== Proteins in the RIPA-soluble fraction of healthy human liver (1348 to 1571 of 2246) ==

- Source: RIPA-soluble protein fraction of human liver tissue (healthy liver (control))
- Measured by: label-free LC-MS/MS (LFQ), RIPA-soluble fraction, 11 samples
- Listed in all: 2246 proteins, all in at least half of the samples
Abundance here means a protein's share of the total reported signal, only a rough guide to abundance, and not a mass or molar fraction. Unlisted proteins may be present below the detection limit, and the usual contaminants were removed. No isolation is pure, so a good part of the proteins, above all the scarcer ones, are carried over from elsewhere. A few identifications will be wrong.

1348. Serpin H1 (SERPINH1)  59 ppm, known location: endoplasmic reticulum
1349. U1 small nuclear ribonucleoprotein 70 kDa (SNRNP70)  59 ppm, known location: nucleus and nucleoplasm
1350. Dipeptidyl peptidase 2 (DPP7)  59 ppm, known location: lysosome and cytoplasmic vesicle
1351. NAD-dependent malic enzyme, mitochondrial (ME2)  59 ppm, known location: mitochondrion
1352. 26S proteasome non-ATPase regulatory subunit 12 (PSMD12)  59 ppm
1353. Eukaryotic translation initiation factor 3 subunit B (EIF3B)  59 ppm, known location: cytoplasm and stress granule
1354. Translocation protein SEC62 (SEC62)  58 ppm, known location: endoplasmic reticulum
1355. Y-box-binding protein 1 (YBX1)  58 ppm, known location: cytoplasm and nucleus
1356. Diphosphomevalonate decarboxylase (MVD)  58 ppm, known location: cytoplasm
1357. Sedoheptulokinase (SHPK)  58 ppm, known location: cytoplasm
1358. Cathepsin G (CTSG)  58 ppm, known location: cell membrane and cytoplasmic granule
1359. DNA-dependent protein kinase catalytic subunit (PRKDC)  58 ppm, known location: nucleus and nucleolus
1360. Selenide, water dikinase 2 (SEPHS2)  58 ppm
1361. Aspartyl/asparaginyl beta-hydroxylase (ASPH)  58 ppm, known location: endoplasmic reticulum and sarcoplasmic reticulum membrane
1362. Peptidyl-prolyl cis-trans isomerase FKBP5 (FKBP5)  58 ppm, known location: cytoplasm and nucleus
1363. Ubiquitin-conjugating enzyme E2 variant 2 (UBE2V2)  57 ppm
1364. Ketimine reductase mu-crystallin (CRYM)  57 ppm, known location: cytoplasm
1365. Regulator of chromosome condensation (RCC1)  57 ppm, known location: nucleus and chromosome
1366. Flotillin-1 (FLOT1)  57 ppm, known location: cell membrane and endosome
1367. NADH dehydrogenase [ubiquinone] iron-sulfur protein 8, mitochondrial (NDUFS8)  57 ppm, known location: mitochondrion
1368. Flotillin-2 (FLOT2)  57 ppm, known location: cell membrane and membrane
1369. Large ribosomal subunit protein uL15 (RPL27A)  57 ppm, known location: cytoplasm
1370. Serine/arginine-rich splicing factor 7 (SRSF7)  57 ppm, known location: nucleus and cytoplasm
1371. Obg-like ATPase 1 (OLA1)  57 ppm, known location: cytoplasm and nucleus
1372. Serine-threonine kinase receptor-associated protein (STRAP)  57 ppm, known location: cytoplasm and nucleus
1373. Mitochondrial import inner membrane translocase subunit Tim10 (TIMM10)  56 ppm, known location: mitochondrion
1374. Dolichol-phosphate mannosyltransferase subunit 3 (DPM3)  56 ppm, known location: endoplasmic reticulum
1375. Poly(U)-binding-splicing factor PUF60 (PUF60)  56 ppm, known location: nucleus
1376. Transducin beta-like protein 2 (TBL2)  56 ppm
1377. Gamma-glutamyl hydrolase (GGH)  56 ppm, known location: secreted and extracellular space
1378. 26S proteasome non-ATPase regulatory subunit 3 (PSMD3)  56 ppm
1379. Myc box-dependent-interacting protein 1 (BIN1)  56 ppm, known location: nucleus and cytoplasm
1380. Host cell factor 1 (HCFC1)  56 ppm, known location: cytoplasm and nucleus
1381. ATP-dependent RNA helicase A (DHX9)  56 ppm, known location: nucleus and nucleoplasm
1382. Complement C1q subcomponent subunit A (C1QA)  56 ppm, known location: secreted and cell surface
1383. 5'-3' DNA helicase ZGRF1 (ZGRF1)  55 ppm, known location: nucleus
1384. Glutamine--tRNA ligase (QARS1)  55 ppm, known location: cytoplasm and cytosol
1385. Cytidine deaminase (CDA)  55 ppm
1386. Complement C1q subcomponent subunit C (C1QC)  55 ppm, known location: secreted and cell surface
1387. Serine dehydratase-like (SDSL)  55 ppm
1388. 26S proteasome non-ATPase regulatory subunit 4 (PSMD4)  55 ppm
1389. Protein transport protein Sec24C (SEC24C)  55 ppm, known location: cytoplasmic vesicle and copii-coated vesicle membrane
1390. Immunoglobulin kappa variable 2-28 (IGKV2-28/IGKV2-40/IGKV2D-28/…)  55 ppm, known location: secreted and cell membrane
1391. Phospholipid hydroperoxide glutathione peroxidase GPX4 (GPX4)  55 ppm, known location: mitochondrion and cytoplasm
1392. Serine--tRNA ligase, cytoplasmic (SARS1)  54 ppm, known location: cytoplasm and nucleus
1393. 26S proteasome regulatory subunit 8 (PSMC5)  54 ppm, known location: cytoplasm and nucleus
1394. Extended synaptotagmin-1 (ESYT1)  54 ppm, known location: endoplasmic reticulum and cell membrane
1395. Alpha-methylacyl-CoA racemase (AMACR)  54 ppm, known location: peroxisome and mitochondrion
1396. Ras GTPase-activating-like protein IQGAP1 (IQGAP1)  54 ppm, known location: cell membrane and nucleus
1397. Aspartyl aminopeptidase (DNPEP)  54 ppm, known location: cytoplasm
1398. Glia maturation factor gamma (GMFG)  54 ppm
1399. Asialoglycoprotein receptor 2 (ASGR2)  54 ppm, known location: membrane
1400. Cation-dependent mannose-6-phosphate receptor (M6PR)  54 ppm, known location: lysosome
1401. Prostaglandin reductase 2 (PTGR2)  54 ppm, known location: cytoplasm
1402. Aldo-keto reductase family 1 member B1 (AKR1B1)  54 ppm, known location: cytoplasm
1403. Protein THEM6 (THEM6)  54 ppm, known location: secreted
1404. Sodium-coupled neutral amino acid transporter 4 (SLC38A4)  54 ppm, known location: cell membrane and cell projection
1405. 26S proteasome regulatory subunit 6B (PSMC4)  54 ppm, known location: cytoplasm and nucleus
1406. Monocarboxylate transporter 1 (SLC16A1)  54 ppm, known location: cell membrane and basolateral cell membrane
1407. Serine/arginine-rich splicing factor 2 (SRSF2)  54 ppm, known location: nucleus and nucleoplasm
1408. TAR DNA-binding protein 43 (TARDBP)  54 ppm, known location: nucleus and cytoplasm
1409. O-phosphoseryl-tRNA(Sec) selenium transferase (SEPSECS)  53 ppm, known location: cytoplasm
1410. Pre-mRNA-processing factor 19 (PRPF19)  53 ppm, known location: nucleus and nucleoplasm
1411. Transcription factor A, mitochondrial (TFAM)  53 ppm, known location: mitochondrion
1412. 26S proteasome non-ATPase regulatory subunit 11 (PSMD11)  53 ppm, known location: nucleus and cytoplasm
1413. Guanine nucleotide-binding protein G(I)/G(S)/G(O) subunit gamma-5 (GNG5)  53 ppm, known location: cell membrane
1414. BOS complex subunit NOMO1 (NOMO1/NOMO3/NOMO2)  53 ppm, known location: endoplasmic reticulum
1415. Splicing factor 3B subunit 3 (SF3B3)  53 ppm, known location: nucleus
1416. Sorting nexin-6 (SNX6)  53 ppm, known location: early endosome and early endosome membrane
1417. Cadherin-2 (CDH2)  52 ppm, known location: cell membrane and sarcolemma
1418. Vacuolar protein sorting-associated protein 4B (VPS4B)  52 ppm, known location: late endosome membrane
1419. Melanoma inhibitory activity protein 2 (MIA2)  52 ppm, known location: endoplasmic reticulum
1420. Profilin-2 (PFN2)  52 ppm, known location: cytoplasm and cytoskeleton
1421. NADH dehydrogenase [ubiquinone] 1 alpha subcomplex subunit 10, mitochondrial (NDUFA10)  52 ppm, known location: mitochondrion
1422. Inactive C-alpha-formylglycine-generating enzyme 2 (SUMF2)  52 ppm, known location: endoplasmic reticulum
1423. ATP-dependent (S)-NAD(P)H-hydrate dehydratase (NAXD)  52 ppm, known location: mitochondrion
1424. Dynein light chain 2, cytoplasmic (DYNLL2)  52 ppm, known location: cytoplasm and cytoskeleton
1425. Protein PRRC1 (PRRC1)  51 ppm, known location: Golgi and cytoplasm
1426. Transmembrane protein 120A (TMEM120A)  51 ppm, known location: cell membrane and nucleus
1427. Tetraspanin-6 (TSPAN6)  51 ppm, known location: membrane
1428. Eukaryotic translation initiation factor 4 gamma 1 (EIF4G1)  51 ppm, known location: cytoplasm and nucleus
1429. Drebrin-like protein (DBNL)  51 ppm, known location: cytoplasm and cytoskeleton
1430. Four and a half LIM domains protein 1 (FHL1)  51 ppm, known location: cytoplasm and nucleus
1431. Ferritin heavy chain (FTH1)  51 ppm, known location: cytoplasm and lysosome
1432. Phosphoribosylformylglycinamidine synthase (PFAS)  51 ppm, known location: cytoplasm
1433. Mitochondrial proton/calcium exchanger protein (LETM1)  51 ppm, known location: mitochondrion
1434. AP-1 complex subunit mu-1 (AP1M1)  51 ppm, known location: Golgi and cytoplasmic vesicle
1435. Low molecular weight phosphotyrosine protein phosphatase (ACP1)  51 ppm, known location: cytoplasm
1436. Tyrosine aminotransferase (TAT)  51 ppm
1437. BOS complex subunit NCLN (NCLN)  51 ppm, known location: endoplasmic reticulum
1438. Translocon-associated protein subunit alpha (SSR1)  51 ppm, known location: endoplasmic reticulum
1439. Toll-interacting protein (TOLLIP)  51 ppm, known location: cytoplasm and endosome
1440. NADH dehydrogenase [ubiquinone] 1 alpha subcomplex subunit 6 (NDUFA6)  50 ppm, known location: mitochondrion
1441. Phenylalanine--tRNA ligase beta subunit (FARSB)  50 ppm, known location: cytoplasm
1442. ADP-ribosylation factor GTPase-activating protein 3 (ARFGAP3)  50 ppm, known location: cytoplasm and Golgi
1443. Guanidino acid hydrolase, mitochondrial (AGMAT)  50 ppm, known location: mitochondrion
1444. Mitochondrial import inner membrane translocase subunit Tim8 B (TIMM8B)  50 ppm, known location: mitochondrion
1445. PAT complex subunit CCDC47 (CCDC47)  50 ppm, known location: endoplasmic reticulum and rough endoplasmic reticulum membrane
1446. Lupus La protein (SSB)  50 ppm, known location: nucleus
1447. Chitinase domain-containing protein 1 (CHID1)  50 ppm, known location: secreted and lysosome
1448. Methylated-DNA--protein-cysteine methyltransferase (MGMT)  50 ppm, known location: nucleus
1449. Sorting nexin-5 (SNX5)  50 ppm, known location: endosome and early endosome
1450. Phytanoyl-CoA dioxygenase domain-containing protein 1 (PHYHD1)  50 ppm
1451. Transcriptional activator protein Pur-alpha (PURA)  50 ppm, known location: nucleus
1452. V-type proton ATPase catalytic subunit A (ATP6V1A)  50 ppm, known location: cytoplasm and cytosol
1453. Low affinity immunoglobulin gamma Fc region receptor II-b (FCGR2B/FCGR2C)  50 ppm, known location: cell membrane
1454. CCHC-type zinc finger nucleic acid binding protein (CNBP)  50 ppm, known location: nucleus and cytoplasm
1455. 5'-AMP-activated protein kinase subunit gamma-1 (PRKAG1)  50 ppm
1456. Protein phosphatase 1A (PPM1A)  49 ppm, known location: nucleus and cytoplasm
1457. Transcription factor BTF3 (BTF3)  49 ppm, known location: cytoplasm and nucleus
1458. UDP-N-acetylhexosamine pyrophosphorylase (UAP1)  49 ppm, known location: cytoplasm and cytosol
1459. Arylsulfatase L (ARSL)  49 ppm, known location: Golgi
1460. ATP-binding cassette sub-family E member 1 (ABCE1)  49 ppm, known location: cytoplasm and mitochondrion
1461. Cytoplasmic dynein 1 intermediate chain 2 (DYNC1I2)  49 ppm, known location: cytoplasm and cytoskeleton
1462. CD166 antigen (ALCAM)  49 ppm, known location: cell membrane and cell projection
1463. 26S proteasome non-ATPase regulatory subunit 9 (PSMD9)  49 ppm
1464. Eukaryotic translation initiation factor 4B (EIF4B)  49 ppm
1465. Integrin beta-2 (ITGB2)  49 ppm, known location: cell membrane and membrane raft
1466. Junction plakoglobin (JUP)  49 ppm, known location: cell junction and adherens junction
1467. Caveolae-associated protein 1 (CAVIN1)  49 ppm, known location: membrane and caveola
1468. Apolipoprotein C-II (APOC2)  49 ppm, known location: secreted
1469. Non-histone chromosomal protein HMG-17 (HMGN2)  49 ppm, known location: nucleus and cytoplasm
1470. Vacuolar protein sorting-associated protein 35 (VPS35)  49 ppm, known location: cytoplasm and membrane
1471. 26S proteasome regulatory subunit 10B (PSMC6)  48 ppm, known location: cytoplasm and nucleus
1472. DnaJ homolog subfamily B member 11 (DNAJB11)  48 ppm, known location: endoplasmic reticulum
1473. EMILIN-1 (EMILIN1)  48 ppm, known location: secreted and extracellular space
1474. Copper transport protein ATOX1 (ATOX1)  48 ppm
1475. Tyrosine--tRNA ligase, cytoplasmic (YARS1)  48 ppm, known location: cytoplasm and nucleus
1476. Copper chaperone for superoxide dismutase (CCS)  48 ppm, known location: cytoplasm
1477. Guanosine-3',5'-bis(diphosphate) 3'-pyrophosphohydrolase MESH1 (HDDC3)  48 ppm
1478. Eukaryotic translation initiation factor 3 subunit E (EIF3E)  48 ppm, known location: cytoplasm and nucleus
1479. Mitochondrial-processing peptidase subunit alpha (PMPCA)  48 ppm, known location: mitochondrion
1480. TATA-binding protein-associated factor 2N (TAF15)  48 ppm, known location: nucleus and cytoplasm
1481. Small nuclear ribonucleoprotein F (SNRPF)  48 ppm, known location: cytoplasm and cytosol
1482. Palmitoyl-protein thioesterase 1 (PPT1)  47 ppm, known location: lysosome and secreted
1483. Spectrin alpha chain, erythrocytic 1 (SPTA1)  47 ppm, known location: cytoplasm and cytoskeleton
1484. ATP-dependent RNA helicase DDX1 (DDX1)  47 ppm, known location: nucleus and cytoplasm
1485. Complement factor H-related protein 2 (CFHR2)  47 ppm, known location: secreted
1486. S-methyl-5'-thioadenosine phosphorylase (MTAP)  47 ppm, known location: cytoplasm and nucleus
1487. Ectonucleotide pyrophosphatase/phosphodiesterase family member 1 (ENPP1)  47 ppm, known location: cell membrane and basolateral cell membrane
1488. Immunoglobulin heavy variable 3-30-5 (IGHV3-30-5/IGHV3-30/IGHV3-23)  47 ppm, known location: secreted and cell membrane
1489. Junctional adhesion molecule A (F11R)  47 ppm, known location: cell junction and tight junction
1490. Isopentenyl-diphosphate Delta-isomerase 1 (IDI1)  47 ppm, known location: peroxisome
1491. Cadherin-1 (CDH1)  47 ppm, known location: cell junction and adherens junction
1492. NADH dehydrogenase [ubiquinone] iron-sulfur protein 4, mitochondrial (NDUFS4)  47 ppm, known location: mitochondrion
1493. Dynamin-like GTPase OPA1, mitochondrial (OPA1)  46 ppm, known location: mitochondrion
1494. U2 small nuclear ribonucleoprotein B'' (SNRPB2)  46 ppm, known location: nucleus
1495. 26S proteasome non-ATPase regulatory subunit 13 (PSMD13)  46 ppm
1496. CD302 antigen (CD302)  46 ppm, known location: membrane and cell projection
1497. Translin (TSN)  46 ppm, known location: cytoplasm and nucleus
1498. NADH dehydrogenase [ubiquinone] 1 beta subcomplex subunit 8, mitochondrial (NDUFB8)  46 ppm, known location: mitochondrion
1499. Ras-related protein R-Ras (RRAS)  46 ppm, known location: cell membrane
1500. Selenide, water dikinase 1 (SEPHS1)  46 ppm, known location: cell membrane and nucleus
1501. IgG receptor FcRn large subunit p51 (FCGRT)  46 ppm, known location: cell membrane and endosome membrane
1502. Ras-related protein Rab-6A (RAB6A)  46 ppm, known location: Golgi and cytoplasmic vesicle
1503. Glycerate kinase (GLYCTK)  46 ppm, known location: cytoplasm and mitochondrion
1504. Coatomer subunit epsilon (COPE)  46 ppm, known location: cytoplasm and Golgi
1505. Dual specificity protein phosphatase 3 (DUSP3)  46 ppm, known location: nucleus and cytoplasm
1506. Putative lipid scramblase CLPTM1 (CLPTM1)  46 ppm, known location: membrane
1507. L-2-hydroxyglutarate dehydrogenase, mitochondrial (L2HGDH)  46 ppm, known location: mitochondrion
1508. ATP-dependent 6-phosphofructokinase, platelet type (PFKP)  46 ppm, known location: cytoplasm
1509. Large ribosomal subunit protein eL24 (RPL24)  46 ppm, known location: cytoplasm
1510. U1 small nuclear ribonucleoprotein A (SNRPA)  46 ppm, known location: nucleus
1511. Glutathione S-transferase theta-1 (GSTT1)  46 ppm, known location: cytoplasm
1512. Apolipoprotein L2 (APOL2)  46 ppm, known location: cytoplasm
1513. NSFL1 cofactor p47 (NSFL1C)  45 ppm, known location: nucleus and Golgi
1514. Splicing factor 3B subunit 2 (SF3B2)  45 ppm, known location: nucleus
1515. RuvB-like 1 (RUVBL1)  45 ppm, known location: nucleus and nucleoplasm
1516. Poly [ADP-ribose] polymerase 1 (PARP1)  45 ppm, known location: chromosome and nucleus
1517. ATP-dependent RNA helicase DDX3X (DDX3X/DDX3Y)  45 ppm, known location: cell membrane and nucleus
1518. Alpha-1-antichymotrypsin (SERPINA3)  45 ppm, known location: secreted
1519. Sorting nexin-3 (SNX3)  45 ppm, known location: early endosome and cytoplasmic vesicle
1520. Synaptojanin-2-binding protein (SYNJ2BP)  45 ppm, known location: mitochondrion
1521. Leukocyte surface antigen CD47 (CD47)  45 ppm, known location: cell membrane
1522. Twinfilin-1 (TWF1)  45 ppm, known location: cytoplasm and cytoskeleton
1523. Rho GTPase-activating protein 1 (ARHGAP1)  45 ppm, known location: cytoplasm
1524. Histone-binding protein RBBP4 (RBBP4)  45 ppm, known location: nucleus and chromosome
1525. Ribulose-phosphate 3-epimerase (RPE)  44 ppm
1526. Cytochrome c oxidase assembly factor 6 homolog (COA6)  44 ppm, known location: mitochondrion
1527. Tropomodulin-3 (TMOD3)  44 ppm, known location: cytoplasm and cytoskeleton
1528. Dynein light chain 1, cytoplasmic (DYNLL1)  44 ppm, known location: cytoplasm and cytoskeleton
1529. Extended synaptotagmin-2 (ESYT2)  44 ppm, known location: cell membrane and endoplasmic reticulum
1530. Cation-independent mannose-6-phosphate receptor (IGF2R)  44 ppm, known location: Golgi and endosome membrane
1531. Nucleosome assembly protein 1-like 4 (NAP1L4)  44 ppm, known location: nucleus and cytoplasm
1532. Ubiquitin-like modifier-activating enzyme 6 (UBA6)  44 ppm
1533. Growth factor receptor-bound protein 2 (GRB2)  44 ppm, known location: nucleus and cytoplasm
1534. Alpha-2-macroglobulin receptor-associated protein (LRPAP1)  44 ppm, known location: rough endoplasmic reticulum lumen and endoplasmic reticulum
1535. Aldehyde dehydrogenase family 16 member A1 (ALDH16A1)  44 ppm
1536. Myosin-9 (MYH9)  44 ppm, known location: cytoplasm and cytoskeleton
1537. Small ribosomal subunit protein uS14 (RPS29)  44 ppm, known location: cytoplasm and cytosol
1538. Dolichyl-diphosphooligosaccharide--protein glycosyltransferase subunit MAGT1 (MAGT1)  44 ppm, known location: cell membrane and endoplasmic reticulum
1539. Cytochrome P450 2B6 (CYP2B6)  44 ppm, known location: endoplasmic reticulum and microsome membrane
1540. Protein NDRG1 (NDRG1)  43 ppm, known location: cytoplasm and cytosol
1541. Neurolysin, mitochondrial (NLN)  43 ppm, known location: mitochondrion and cytoplasm
1542. Deoxynucleoside triphosphate triphosphohydrolase SAMHD1 (SAMHD1)  43 ppm, known location: nucleus and chromosome
1543. Signal transducer and activator of transcription 3 (STAT3)  43 ppm, known location: cytoplasm and nucleus
1544. 2-oxoisovalerate dehydrogenase subunit beta, mitochondrial (BCKDHB)  43 ppm, known location: mitochondrion
1545. Acyl-coenzyme A synthetase ACSM3, mitochondrial (ACSM3)  43 ppm, known location: mitochondrion
1546. Serine/threonine-protein kinase PAK 2 (PAK2)  43 ppm, known location: cytoplasm and nucleus
1547. Deoxyribonuclease-2-alpha (DNASE2)  43 ppm, known location: lysosome
1548. Serine/threonine-protein phosphatase 2A activator (PTPA)  43 ppm, known location: cytoplasm and nucleus
1549. NADH dehydrogenase [ubiquinone] 1 beta subcomplex subunit 6 (NDUFB6)  43 ppm, known location: mitochondrion
1550. Transmembrane emp24 domain-containing protein 4 (TMED4)  43 ppm, known location: endoplasmic reticulum
1551. Ras-related protein Rab-21 (RAB21)  43 ppm, known location: endoplasmic reticulum and Golgi
1552. Tensin-2 (TNS2)  43 ppm, known location: cell junction and focal adhesion
1553. Cytochrome c oxidase assembly factor 3 homolog, mitochondrial (COA3)  43 ppm, known location: mitochondrion
1554. Aminoacyl tRNA synthase complex-interacting multifunctional protein 2 (AIMP2)  43 ppm, known location: cytoplasm and cytosol
1555. Acidic leucine-rich nuclear phosphoprotein 32 family member B (ANP32B)  43 ppm, known location: nucleus and cytoplasm
1556. Atlastin-3 (ATL3)  43 ppm, known location: endoplasmic reticulum
1557. Mitochondrial import receptor subunit TOM40 homolog (TOMM40)  43 ppm, known location: mitochondrion
1558. Transferrin receptor protein 2 (TFR2)  42 ppm, known location: cell membrane and cytoplasm
1559. Stromal cell-derived factor 2-like protein 1 (SDF2L1)  42 ppm, known location: endoplasmic reticulum
1560. Solute carrier organic anion transporter family member 1B3 (SLCO1B3)  42 ppm, known location: basolateral cell membrane and basal cell membrane
1561. m-AAA protease-interacting protein 1, mitochondrial (MAIP1)  42 ppm, known location: mitochondrion
1562. Mannose-1-phosphate guanylyltransferase regulatory subunit alpha (GMPPA)  42 ppm, known location: cytoplasm
1563. CYFIP-related Rac1 interactor B (CYRIB)  42 ppm, known location: membrane and mitochondrion
1564. Mitogen-activated protein kinase 1 (MAPK1)  42 ppm, known location: cytoplasm and cytoskeleton
1565. Branched-chain alpha-ketoacid dehydrogenase kinase (BCKDK)  42 ppm, known location: mitochondrion
1566. Fibrillin-1 (FBN1)  42 ppm, known location: secreted and extracellular space
1567. Tensin-1 (TNS1)  42 ppm, known location: cell surface and cell junction
1568. Vitamin K-dependent gamma-carboxylase (GGCX)  42 ppm, known location: endoplasmic reticulum
1569. HLA class II histocompatibility antigen, DP beta 1 chain (HLA-DPB1)  42 ppm, known location: cell membrane and endoplasmic reticulum
1570. AP-2 complex subunit alpha-1 (AP2A1)  42 ppm, known location: cell membrane and membrane
1571. MICOS complex subunit MIC26 (APOO)  42 ppm, known location: mitochondrion and secreted